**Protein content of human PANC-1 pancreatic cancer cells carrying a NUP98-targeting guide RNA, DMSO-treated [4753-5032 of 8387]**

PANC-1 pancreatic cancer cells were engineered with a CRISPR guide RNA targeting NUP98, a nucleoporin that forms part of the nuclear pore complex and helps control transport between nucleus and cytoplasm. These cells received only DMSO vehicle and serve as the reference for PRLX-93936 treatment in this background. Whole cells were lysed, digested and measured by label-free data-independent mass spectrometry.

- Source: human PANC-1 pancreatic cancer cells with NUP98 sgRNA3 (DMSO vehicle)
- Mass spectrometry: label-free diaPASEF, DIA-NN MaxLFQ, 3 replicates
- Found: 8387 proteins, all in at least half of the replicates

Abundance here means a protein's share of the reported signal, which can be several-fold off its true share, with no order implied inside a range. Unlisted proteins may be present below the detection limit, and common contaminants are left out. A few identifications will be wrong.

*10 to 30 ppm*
Symbol	Protein id	Description
ACAD11	Q709F0	Acyl-CoA dehydrogenase family member 11
ACBD6	Q9BR61	Acyl-CoA-binding domain-containing protein 6
ACYP2	P14621	Acylphosphatase-2
ADAM15	Q13444	Disintegrin and metalloproteinase domain-containing protein 15
ADAM17	P78536	Disintegrin and metalloproteinase domain-containing protein 17
AGO3	Q9H9G7	Protein argonaute-3
AKAP17A	Q02040	A-kinase anchor protein 17A
ALDH2	P05091	Aldehyde dehydrogenase, mitochondrial
ALDH5A1	P51649	Succinate-semialdehyde dehydrogenase, mitochondrial
ALKBH4	Q9NXW9	Alpha-ketoglutarate-dependent dioxygenase alkB homolog 4
AMFR	Q9UKV5	E3 ubiquitin-protein ligase AMFR
ANGEL2	Q5VTE6	Protein angel homolog 2
ANKRD52	Q8NB46	Serine/threonine-protein phosphatase 6 regulatory ankyrin repeat subunit C
APOL2	Q9BQE5	Apolipoprotein L2
ARHGAP12	Q8IWW6	Rho GTPase-activating protein 12
ARHGEF10	O15013	Rho guanine nucleotide exchange factor 10
ARID3B	Q8IVW6	AT-rich interactive domain-containing protein 3B
ARK2N	Q96B23	Protein ARK2N
ARL6	Q9H0F7	ADP-ribosylation factor-like protein 6
ARL6IP6	Q8N6S5	ADP-ribosylation factor-like protein 6-interacting protein 6
ARMCX3	Q9UH62	Armadillo repeat-containing X-linked protein 3
ARMH3	Q5T2E6	Armadillo-like helical domain-containing protein 3
ASF1A	Q9Y294	Histone chaperone ASF1A
ATAD2B	Q9ULI0	ATPase family AAA domain-containing protein 2B
ATF7	P17544	Cyclic AMP-dependent transcription factor ATF-7
ATG12	O94817	Ubiquitin-like protein ATG12
ATP11C	Q8NB49	Phospholipid-transporting ATPase IG
ATP13A3	Q9H7F0	Polyamine-transporting ATPase 13A3
ATRIP	Q8WXE1	ATR-interacting protein
B3GNT7	Q8NFL0	UDP-GlcNAc:betaGal beta-1,3-N-acetylglucosaminyltransferase 7
BIN3	Q9NQY0	Bridging integrator 3
BLOC1S1	P78537	Biogenesis of lysosome-related organelles complex 1 subunit 1
BLOC1S2	Q6QNY1	Biogenesis of lysosome-related organelles complex 1 subunit 2
BLOC1S3	Q6QNY0	Biogenesis of lysosome-related organelles complex 1 subunit 3
BLTP2	Q14667	Bridge-like lipid transfer protein family member 2
BNIP1	Q12981	Vesicle transport protein SEC20
BOD1L1	Q8NFC6	Biorientation of chromosomes in cell division protein 1-like 1
BRAP	Q7Z569	BRCA1-associated protein
BRD2	P25440	Bromodomain-containing protein 2
C1orf50	Q9BV19	Uncharacterized protein C1orf50
C6orf47	O95873	Uncharacterized protein C6orf47
CAMKMT	Q7Z624	Calmodulin-lysine N-methyltransferase
CAPN7	Q9Y6W3	Calpain-7
CBX8	Q9HC52	Chromobox protein homolog 8
CCDC90B	Q9GZT6	Coiled-coil domain-containing protein 90B, mitochondrial
CCNT1	O60563	Cyclin-T1
CCNY	Q8ND76	Cyclin-Y
CD55	P08174	Complement decay-accelerating factor
CDK5RAP2	Q96SN8	CDK5 regulatory subunit-associated protein 2
CDR2L	Q86X02	Cerebellar degeneration-related protein 2-like
CHAF1A	Q13111	Chromatin assembly factor 1 subunit A
CHCHD5	Q9BSY4	Coiled-coil-helix-coiled-coil-helix domain-containing protein 5
CHMP1A	Q9HD42	Charged multivesicular body protein 1a
CHTF8	P0CG13	Chromosome transmission fidelity protein 8 homolog
CLIC3	O95833	Chloride intracellular channel protein 3
CLK3	P49761	Dual specificity protein kinase CLK3
CNOT4	O95628	CCR4-NOT transcription complex subunit 4
CNOT8	Q9UFF9	CCR4-NOT transcription complex subunit 8
CNTNAP1	P78357	Contactin-associated protein 1
COG2	Q14746	Conserved oligomeric Golgi complex subunit 2
COMTD1	Q86VU5	Catechol O-methyltransferase domain-containing protein 1
CTBS	Q01459	Di-N-acetylchitobiase
CTNNB1	P35222	Catenin beta-1
CTSL	P07711	Procathepsin L
D2HGDH	Q8N465	D-2-hydroxyglutarate dehydrogenase, mitochondrial
DDX28	Q9NUL7	Probable ATP-dependent RNA helicase DDX28
DENND5B	Q6ZUT9	DENN domain-containing protein 5B
DENND6A	Q8IWF6	Protein DENND6A
DNAJC16	Q9Y2G8	DnaJ homolog subfamily C member 16
DPM3	Q9P2X0	Dolichol-phosphate mannosyltransferase subunit 3
DSCC1	Q9BVC3	Sister chromatid cohesion protein DCC1
DSG2	Q14126	Desmoglein-2
DSN1	Q9H410	Kinetochore-associated protein DSN1 homolog
DTNBP1	Q96EV8	Dysbindin
EDRF1	Q3B7T1	Erythroid differentiation-related factor 1
EFHD1	Q9BUP0	EF-hand domain-containing protein D1
EGFLAM	Q63HQ2	Pikachurin
ELOA	Q14241	Elongin-A
EPHB4	P54760	Ephrin type-B receptor 4
ERCC3	P19447	General transcription and DNA repair factor IIH helicase/translocase subunit XPB
EXOC6B	Q9Y2D4	Exocyst complex component 6B
EYA3	Q99504	Protein phosphatase EYA3
FAM120C	Q9NX05	Constitutive coactivator of PPAR-gamma-like protein 2
FAM76B	Q5HYJ3	Protein FAM76B
FAT1	Q14517	Protocadherin Fat 1
FIBP	O43427	Acidic fibroblast growth factor intracellular-binding protein
FUCA2	Q9BTY2	Plasma alpha-L-fucosidase
FUT8	Q9BYC5	Alpha-(1,6)-fucosyltransferase
GATM	P50440	Glycine amidinotransferase, mitochondrial
GEMIN6	Q8WXD5	Gem-associated protein 6
GGA1	Q9UJY5	ADP-ribosylation factor-binding protein GGA1
GINS2	Q9Y248	DNA replication complex GINS protein PSF2
GMNN	O75496	Geminin
GNPDA2	Q8TDQ7	Glucosamine-6-phosphate deaminase 2
GPN1	Q9HCN4	GPN-loop GTPase 1
GRB10	Q13322	Growth factor receptor-bound protein 10
GSTCD	Q8NEC7	Glutathione S-transferase C-terminal domain-containing protein
GUK1	Q16774	Guanylate kinase
HAUS8	Q9BT25	HAUS augmin-like complex subunit 8
HEG1	Q9ULI3	Protein HEG homolog 1
HMGXB4	Q9UGU5	HMG domain-containing protein 4
HOXC10	Q9NYD6	Homeobox protein Hox-C10
HPS3	Q969F9	BLOC-2 complex member HPS3
HSPG2	P98160	Basement membrane-specific heparan sulfate proteoglycan core protein
HTRA2	O43464	Serine protease HTRA2, mitochondrial
IFITM2	Q01629	Interferon-induced transmembrane protein 2
INPP5K	Q9BT40	Inositol polyphosphate 5-phosphatase K
IP6K1	Q92551	Inositol hexakisphosphate kinase 1
IRF3	Q14653	Interferon regulatory factor 3
ITGB4	P16144	Integrin beta-4
JMJD1C	Q15652	Probable JmjC domain-containing histone demethylation protein 2C
KCTD1	Q719H9	BTB/POZ domain-containing protein KCTD1
KLC3	Q6P597	Kinesin light chain 3
KNL1	Q8NG31	Outer kinetochore KNL1 complex subunit KNL1
KTI12	Q96EK9	Protein KTI12 homolog
LDAF1	Q96B96	Lipid droplet assembly factor 1
LETMD1	Q6P1Q0	LETM1 domain-containing protein 1
LGALS3BP	Q08380	Galectin-3-binding protein
MAN1B1	Q9UKM7	Endoplasmic reticulum mannosyl-oligosaccharide 1,2-alpha-mannosidase
MAP3K2	Q9Y2U5	Mitogen-activated protein kinase kinase kinase 2
MAP4K2	Q12851	Mitogen-activated protein kinase kinase kinase kinase 2
MAPK8	P45983	Mitogen-activated protein kinase 8
MAPKAPK2	P49137	MAP kinase-activated protein kinase 2
MBD4	O95243	Methyl-CpG-binding domain protein 4
MED19	A0JLT2	Mediator of RNA polymerase II transcription subunit 19
MED6	O75586	Mediator of RNA polymerase II transcription subunit 6
METTL3	Q86U44	N(6)-adenosine-methyltransferase catalytic subunit METTL3
MIS12	Q9H081	Protein MIS12 homolog
MLF2	Q15773	Myeloid leukemia factor 2
MOB3A	Q96BX8	MOB kinase activator 3A
MOSPD2	Q8NHP6	Motile sperm domain-containing protein 2
MRC2	Q9UBG0	C-type mannose receptor 2
MRM2	Q9UI43	rRNA methyltransferase 2, mitochondrial
MTFP1	Q9UDX5	Mitochondrial fission process protein 1
MTG2	Q9H4K7	Mitochondrial ribosome-associated GTPase 2
MTHFR	P42898	Methylenetetrahydrofolate reductase (NADPH)
MTMR14	Q8NCE2	Phosphatidylinositol-3,5-bisphosphate 3-phosphatase MTMR14
MTMR6	Q9Y217	Phosphatidylinositol-3,5-bisphosphate 3-phosphatase MTMR6
MTO1	Q9Y2Z2	5-taurinomethyluridine-[tRNA] synthase subunit MTO1, mitochondrial
MYO9A	B2RTY4	Unconventional myosin-IXa
NAA30	Q147X3	N-alpha-acetyltransferase 30
NABP2	Q9BQ15	SOSS complex subunit B1
NADK2	Q4G0N4	NAD kinase 2, mitochondrial
NCK2	O43639	Cytoplasmic protein NCK2
NDUFA11	Q86Y39	NADH dehydrogenase [ubiquinone] 1 alpha subcomplex subunit 11
NF1	P21359	Neurofibromin
NLRX1	Q86UT6	NLR family member X1
NME6	O75414	Nucleoside diphosphate kinase 6
NMT2	O60551	Glycylpeptide N-tetradecanoyltransferase 2
NOL8	Q76FK4	Nucleolar protein 8
NR2C1	P13056	Nuclear receptor subfamily 2 group C member 1
NR3C1	P04150	Glucocorticoid receptor
NSRP1	Q9H0G5	Nuclear speckle splicing regulatory protein 1
NTAQ1	Q96HA8	Protein N-terminal glutamine amidohydrolase
NUBPL	Q8TB37	Iron-sulfur cluster transfer protein NUBPL
NUDT15	Q9NV35	Nucleotide triphosphate diphosphatase NUDT15
OARD1	Q9Y530	ADP-ribose glycohydrolase OARD1
OIP5	O43482	Protein Mis18-beta
PDCL	Q13371	Phosducin-like protein
PDXP	Q96GD0	Chronophin
PEAK1	Q9H792	Inactive tyrosine-protein kinase PEAK1
PHACTR4	Q8IZ21	Phosphatase and actin regulator 4
PHKA1	P46020	Phosphorylase b kinase regulatory subunit alpha, skeletal muscle isoform
PI4K2B	Q8TCG2	Phosphatidylinositol 4-kinase type 2-beta
PI4KA	P42356	Phosphatidylinositol 4-kinase alpha
PIAS1	O75925	E3 SUMO-protein ligase PIAS1
PLAU	P00749	Urokinase-type plasminogen activator
PLCE1	Q9P212	1-phosphatidylinositol 4,5-bisphosphate phosphodiesterase epsilon-1
PLEKHA1	Q9HB21	Pleckstrin homology domain-containing family A member 1
PMF1	Q6P1K2	Polyamine-modulated factor 1
POLR3B	Q9NW08	DNA-directed RNA polymerase III subunit RPC2
POLR3F	Q9H1D9	DNA-directed RNA polymerase III subunit RPC6
PPM1A	P35813	Protein phosphatase 1A
PPM1E	Q8WY54	Protein phosphatase 1E
PPP1R21	Q6ZMI0	Protein phosphatase 1 regulatory subunit 21
PRKAG2	Q9UGJ0	5'-AMP-activated protein kinase subunit gamma-2
PTPRA	P18433	Receptor-type tyrosine-protein phosphatase alpha
PVR	P15151	Poliovirus receptor
RABGEF1	Q9UJ41	Rab5 GDP/GTP exchange factor
RAD18	Q9NS91	E3 ubiquitin-protein ligase RAD18
RANBP10	Q6VN20	Ran-binding protein 10
RBM4B	Q9BQ04	RNA-binding protein 4B
RBM5	P52756	RNA-binding protein 5
RBPJ	Q06330	Recombining binding protein suppressor of hairless
REXO4	Q9GZR2	RNA exonuclease 4
RGPD5	Q99666	RANBP2-like and GRIP domain-containing protein 5/6
RHBDD2	Q6NTF9	Rhomboid domain-containing protein 2
RHOB	P62745	Rho-related GTP-binding protein RhoB
RIMOC1	A6NDU8	RAB7A-interacting MON1-CCZ1 complex subunit 1
RPS6KB2	Q9UBS0	Ribosomal protein S6 kinase beta-2
RPTOR	Q8N122	Regulatory-associated protein of mTOR
RPUSD3	Q6P087	Mitochondrial mRNA pseudouridine synthase RPUSD3
RRAGB	Q5VZM2	Ras-related GTP-binding protein B
RSRC1	Q96IZ7	Serine/Arginine-related protein 53
SCRN2	Q96FV2	Secernin-2
SCYL3	Q8IZE3	Protein-associating with the carboxyl-terminal domain of ezrin
SENP1	Q9P0U3	Sentrin-specific protease 1
SETD9	Q8NE22	SET domain-containing protein 9
SETDB1	Q15047	Histone-lysine N-methyltransferase SETDB1
SIK2	Q9H0K1	Serine/threonine-protein kinase SIK2
SIPA1	Q96FS4	Signal-induced proliferation-associated protein 1
SLAIN2	Q9P270	SLAIN motif-containing protein 2
SLC25A29	Q8N8R3	Mitochondrial basic amino acids transporter
SLC25A40	Q8TBP6	Mitochondrial glutathione transporter SLC25A40
SLC38A10	Q9HBR0	Solute carrier family 38 member 10
SLF2	Q8IX21	SMC5-SMC6 complex localization factor protein 2
SMAD2	Q15796	Mothers against decapentaplegic homolog 2
SMPD2	O60906	Sphingomyelin phosphodiesterase 2
SNCA	P37840	Alpha-synuclein
SNX16	P57768	Sorting nexin-16
SPG11	Q96JI7	Spatacsin
SPIRE1	Q08AE8	Protein spire homolog 1
SPOUT1	Q5T280	28S rRNA (uridine-N(3))-methyltransferase
SRC	P12931	Proto-oncogene tyrosine-protein kinase Src
STAT5A	P42229	Signal transducer and activator of transcription 5A
STXBP4	Q6ZWJ1	Syntaxin-binding protein 4
SYTL2	Q9HCH5	Synaptotagmin-like protein 2
SZT2	Q5T011	KICSTOR complex protein SZT2
TAF1	P21675	Transcription initiation factor TFIID subunit 1
TAF6	P49848	Transcription initiation factor TFIID subunit 6
TAOK2	Q9UL54	Serine/threonine-protein kinase TAO2
TARBP2	Q15633	RISC-loading complex subunit TARBP2
TBC1D13	Q9NVG8	TBC1 domain family member 13
TBC1D25	Q3MII6	TBC1 domain family member 25
TBCEL	Q5QJ74	Tubulin-specific chaperone cofactor E-like protein
TBP	P20226	TATA-box-binding protein
TCAF1	Q9Y4C2	TRPM8 channel-associated factor 1
TCAF2	A6NFQ2	TRPM8 channel-associated factor 2
TCF25	Q9BQ70	Ribosome quality control complex subunit TCF25
TCP11L1	Q9NUJ3	T-complex protein 11-like protein 1
TDRD7	Q8NHU6	Tudor domain-containing protein 7
TDRKH	Q9Y2W6	Tudor and KH domain-containing protein
TEFM	Q96QE5	Transcription elongation factor, mitochondrial
TEPSIN	Q96N21	AP-4 complex accessory subunit Tepsin
TERF2	Q15554	Telomeric repeat-binding factor 2
TFAP2A	P05549	Transcription factor AP-2-alpha
TGFB1I1	O43294	Transforming growth factor beta-1-induced transcript 1 protein
TGOLN2	O43493	Trans-Golgi network integral membrane protein 2
THAP12	O43422	52 kDa repressor of the inhibitor of the protein kinase
TIMP1	P01033	Metalloproteinase inhibitor 1
TLK2	Q86UE8	Serine/threonine-protein kinase tousled-like 2
TMEM120B	A0PK00	Transmembrane protein 120B
TMEM131	Q92545	Transmembrane protein 131
TMEM177	Q53S58	Transmembrane protein 177
TMEM259	Q4ZIN3	Membralin
TNK1	Q13470	Non-receptor tyrosine-protein kinase TNK1
TNRC18	O15417	Trinucleotide repeat-containing gene 18 protein
TP53BP2	Q13625	Apoptosis-stimulating of p53 protein 2
TRADD	Q15628	Tumor necrosis factor receptor type 1-associated DEATH domain protein
TRAPPC1	Q9Y5R8	Trafficking protein particle complex subunit 1
TRIM3	O75382	Tripartite motif-containing protein 3
TRIM41	Q8WV44	E3 ubiquitin-protein ligase TRIM41
TRMU	O75648	Mitochondrial tRNA-specific 2-thiouridylase 1
TSEN15	Q8WW01	tRNA-splicing endonuclease subunit Sen15
TSEN54	Q7Z6J9	tRNA-splicing endonuclease subunit Sen54
TSR3	Q9UJK0	18S rRNA aminocarboxypropyltransferase
TTC19	Q6DKK2	Tetratricopeptide repeat protein 19, mitochondrial
TTL	Q8NG68	Tubulin--tyrosine ligase
TUT1	Q9H6E5	Speckle targeted PIP5K1A-regulated poly(A) polymerase
TXNDC15	Q96J42	Thioredoxin domain-containing protein 15
UNC119	Q13432	Protein unc-119 homolog A
UQCC1	Q9NVA1	Ubiquinol-cytochrome c reductase complex assembly factor 1
UQCC6	Q69YU5	Ubiquinol-cytochrome c reductase complex assembly factor 6
URB2	Q14146	Unhealthy ribosome biogenesis protein 2 homolog
URGCP	Q8TCY9	Up-regulator of cell proliferation
UXT	Q9UBK9	Protein UXT
VMA12	Q8N511	Vacuolar ATPase assembly protein VMA12
VMA22	Q96NT0	Vacuolar ATPase assembly protein VMA22
WBP4	O75554	WW domain-binding protein 4
WDR24	Q96S15	GATOR2 complex protein WDR24
WRAP73	Q9P2S5	WD repeat-containing protein WRAP73
XYLB	O75191	Xylulose kinase
YIF1B	Q5BJH7	Protein YIF1B
YJU2	Q9BW85	Splicing factor YJU2
ZDHHC20	Q5W0Z9	Palmitoyltransferase ZDHHC20
ZFP91	Q96JP5	E3 ubiquitin-protein ligase ZFP91
ZNF316	A6NFI3	Zinc finger protein 316
ZNF346	Q9UL40	Zinc finger protein 346
ZNF800	Q2TB10	Zinc finger protein 800
ZNF830	Q96NB3	Zinc finger protein 830